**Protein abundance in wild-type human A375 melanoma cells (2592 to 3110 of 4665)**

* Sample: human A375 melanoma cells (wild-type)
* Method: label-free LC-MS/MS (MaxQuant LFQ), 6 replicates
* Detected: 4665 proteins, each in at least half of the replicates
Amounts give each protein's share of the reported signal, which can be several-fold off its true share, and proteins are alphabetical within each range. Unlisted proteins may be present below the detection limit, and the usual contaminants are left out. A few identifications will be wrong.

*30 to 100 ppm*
* AACS
* AARS2
* AARSD1
* ABHD12
* ABI1
* ACAD10
* AFAP1
* AGL
* AGPAT1
* AHNAK2
* AHR
* AK3
* AKAP8
* AKT1
* AMPD2
* ANAPC7
* ANKHD1
* ANKRD28
* AP2A2
* APIP
* APOBEC3B
* APOO
* APPL2
* ARAP1
* ARFIP1
* ARHGEF7
* ARK2N
* ARMC10
* ASCC3
* ASS1
* ATE1
* ATG7
* ATL2
* ATP5F1EP2/ATP5F1E
* ATP5MK
* ATP6V0A1
* ATP6V1D
* ATRX
* AURKB
* BCL2L13
* BICD2
* BID
* BIRC6
* BRD2
* BTAF1
* BUD13
* BUD31
* C11orf54
* C11orf68
* CADM1
* CAMK4
* CC2D1A
* CCDC25
* CCDC51
* CCNB1
* CCNK
* CCNT1
* CEMIP
* CETN2
* CGGBP1
* CHAF1A
* CHAF1B
* CHCHD2/CHCHD2P9
* CHCHD4
* CHCHD6
* CHD2
* CHID1
* CHMP1A
* CIAO2B
* CISD1
* CLASP1
* CLIP1
* CLTB
* CNOT7
* CNOT9
* CNTNAP1
* COA7
* COG1
* COG2
* COG7
* COPS7A
* COQ9
* CORO7
* CPD
* CPSF4
* CRLF3
* CRNKL1
* CSNK1E
* CSRP2
* CTDSPL2
* CTH
* CUTC
* CWC22
* CYFIP2
* CYP51A1
* DBR1
* DCBLD2
* DCK
* DCUN1D1
* DDAH2
* DDB2
* DDX10
* DDX24
* DDX31
* DDX51
* DHCR24
* DHX38
* DHX57
* DIAPH2
* DNAAF10
* DNAJC10
* DNAJC2
* DNAJC5
* DOCK7
* DPCD
* DPH5
* DUS3L
* DUSP3
* DYNC1LI2
* EARS2
* ECE1
* EED
* EFL1
* EHBP1L1
* EHD3
* EI24
* EIF1AD
* EIF2B4
* EIF4G3
* EIPR1
* ELP2
* ELP3
* ENSA
* EPPK1
* ERBIN
* ERCC6L
* ERGIC2
* ESF1
* EXOC3
* EXOC5
* EXOC7
* FAM114A1
* FAM114A2
* FAR1
* FBXL18
* FIS1
* FKBP9
* FLAD1
* FMR1
* FNTA
* FOXK1
* FOXRED1
* FRG1
* FSD1
* GABPA
* GAK
* GEMIN6
* GET4
* GFM2
* GINS4
* GLB1
* GLRX5
* GLUL
* GMDS
* GMPPA
* GMPR2
* GNL3L
* GOLM1
* GOLT1B
* GPAT3
* GPSM1
* GPX8
* GSDMD
* GTF2B
* GUK1
* HAGH
* HAUS6
* HEATR3
* HERC2
* HGS
* HIF1AN
* HIRIP3
* HLTF
* HMGCL
* HOMER3
* HS1BP3
* HYPK
* IAH1
* ICAM1
* IDI1
* IFI35
* IFT27
* IFT81
* IKBIP
* INF2
* INPPL1
* INTS5
* IQGAP3
* IRAK1
* IRS4
* ISG15
* ISG20
* ITCH
* ITGA4
* IWS1
* JPT2
* KAT7
* KDSR
* KIF3A
* KIF4A
* KLC2
* LARP4
* LARP4B
* LARP7
* LARS2
* LIN7C
* LLGL1
* LMO7
* LNPEP
* LPCAT3
* LSM6
* LTV1
* LUZP1
* LZIC
* MACROD1
* MACROH2A2
* MAP2K4
* MAP3K7
* MAPRE2
* MBD3
* MDN1
* MDP1
* MEMO1
* MEPCE
* METTL13
* METTL3
* MGME1
* MIA3
* MICALL1
* MINDY4
* MINPP1
* MIX23
* MKLN1
* MLLT11
* MMAB
* MOB4
* MOCOS
* MOCS2
* MORF4L1
* MRGBP
* MRPL21
* MRPL41
* MRPL48
* MRPL50
* MRPL55
* MRPL58
* MRPS10
* MRPS11
* MRPS14
* MRPS18A
* MRPS2
* MRPS21
* MRPS28
* MRPS33
* MRPS5
* MSH3
* MTA3
* MTPAP
* MTR
* NAA20
* NADK2
* NAGK
* NBAS
* NCDN
* NCEH1
* NDUFAF2
* NDUFAF7
* NDUFS5
* NDUFV3
* NECAP1
* NEK9
* NELFA
* NENF
* NFIX
* NFKB2
* NFS1
* NFU1
* NFYC
* NHERF2
* NKAP
* NME3
* NOS1AP
* NT5DC1
* NT5DC2
* NT5E
* NUBP1
* NUDCD3
* NUP153
* NUP188
* NUP58
* NUP98
* OBSL1
* ORC3
* OTUD6B
* PAK4
* PALM2AKAP2
* PATL1
* PAWR
* PDCD2L
* PDHX
* PDXDC1
* PFDN1
* PFDN4
* PFDN5
* PHF3
* PI4K2A
* PIGT
* PIP4K2C
* PITHD1
* PKN1
* PKN2
* PLCB3
* PLIN2
* PLOD2
* PLPBP
* POGLUT3
* POGZ
* POLA1
* POLD3
* POLR1A
* POLR1G
* POLR3A
* POLR3B
* POU2F1
* PPHLN1
* PPIG
* PPM1A
* PPOX
* PPP1R10
* PPP1R18
* PPP1R9B
* PPP2R5C
* PPP4R2
* PPP4R3A
* PPP4R3B
* PPP6R3
* PREPL
* PRIM2
* PRKCI
* PRKRA
* PRPF38A
* PRPF38B
* PRR14L
* PRRC2A
* PRUNE1
* PRXL2A
* PSMD10
* PSMG4
* PTGFRN
* PTK2
* PWWP4
* QTRT2
* RAB34
* RAB9A
* RABGAP1
* RABL6
* RAP1GDS1
* RB1
* RBBP5
* RBBP6
* RBM42
* RCOR1
* REXO4
* RFK
* RFT1
* RIC8A
* RIOK2
* RIOX2
* RIPK1
* RMDN1
* RMDN3
* RNASEH2B
* RNASEH2C
* ROCK1
* RP2
* RPF1
* RPRD1A
* RPS6KB1
* RRAGC/RRAGD
* RUFY1
* RXRB
* S100A4
* SAAL1
* SAMHD1
* SAP30BP
* SCAF1
* SCARB1
* SCPEP1
* SDAD1
* SEC16A
* SEC24A
* SEC24D
* SEC62
* SERPINA3
* SETD3
* SH3PXD2B
* SKIC2
* SKIC3
* SLC12A2
* SLC25A12
* SLC25A17
* SLC25A20
* SLC44A1
* SMAD3
* SMAP1
* SMARCA2
* SMARCAD1
* SMARCB1
* SMC6
* SMYD5
* SNCA
* SNX4
* SNX9
* SPAG7
* SPRY2
* SPRYD4
* SREK1
* SRP19
* SSU72
* STAT5B
* STK3
* STRN4
* STX10
* SUN1
* SUPT4H1
* SUPV3L1
* SURF2
* SURF6
* SUZ12
* TAB1
* TATDN1
* TAX1BP3
* TBK1
* TCF12
* TELO2
* TERF2
* TEX264
* TFIP11
* THEM4
* THOC5
* THUMPD3
* TK1
* TLE1
* TMED1
* TMEM167A
* TMEM230
* TMX2
* TMX4
* TNS3
* TOE1
* TOM1L2
* TOR1B
* TP53RK
* TPBG
* TRIM33
* TRIP6
* TRIR
* TRMT1
* TRMT6
* TRMT61A
* TSPAN14
* TTC27
* TTC4
* UBE2A
* UBE2G2
* UBE2H
* UBE2Q1
* UBE2R2
* UBE2T
* UBE2Z
* UBL5
* UBQLN4
* UBR1
* UBR5
* UBXN4
* UFL1
* UFSP2
* UHRF1
* UNG
* UQCC1
* URB1
* USP13
* USP15
* USP24
* USP4
* UTP3
* UTRN
* VKORC1L1
* VMA21
* VPS13A
* VPS28
* VPS36
* WASH3P/WASH2P/WASHC1/…
* WASHC4
* WASL
* WBP2
* WDR26
* WDR4
* WDR46
* WDR62
* XPC
* YIF1B
* YIPF3
* YLPM1
* YY1
* ZC3H11A
* ZNF384
* ZNF598
* ZNG1A/ZNG1B/ZNG1C/…